## I79_011145 (Splicing factor, arginine/serine-rich 3), Cricetulus griseus

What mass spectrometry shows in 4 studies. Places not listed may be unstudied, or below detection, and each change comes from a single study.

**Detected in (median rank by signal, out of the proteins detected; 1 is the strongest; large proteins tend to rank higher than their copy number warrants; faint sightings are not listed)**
- CHO-K1 cells — no. 910 of 4400 (3 studies, 410 to 1000)
- CHO-K1GS cells — no. 2600 of 4700 (1 study)

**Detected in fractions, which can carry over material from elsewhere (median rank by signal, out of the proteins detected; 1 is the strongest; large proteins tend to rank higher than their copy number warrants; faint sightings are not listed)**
- CHO cells, subcellular fractions pooled — no. 660 of 4600 (1 study)